== Pseudomonas aeruginosa Dienelactone hydrolase family protein (PA2682) ==

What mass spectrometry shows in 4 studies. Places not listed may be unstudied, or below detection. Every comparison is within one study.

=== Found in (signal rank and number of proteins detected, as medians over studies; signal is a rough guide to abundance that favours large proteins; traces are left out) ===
cultured cells	no. 2500 of 3900 (3 studies, 2400 to 2800)

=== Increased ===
oxaborole-resistant mutant 5 vs wild type [Pseudomonas aeruginosa cultured in LB medium to early stationary phase]: 2× (n=4)
oxaborole-resistant mutant 7 vs wild type [Pseudomonas aeruginosa cultured in LB medium to early stationary phase]: 1.9× (n=4)
oxaborole-resistant mutant 11 vs wild type [Pseudomonas aeruginosa cultured in LB medium to early stationary phase]: 1.5× (n=4)
10 µM D3 vs DMSO [Pseudomonas aeruginosa PAO1 cells]: 2.4× (n=4)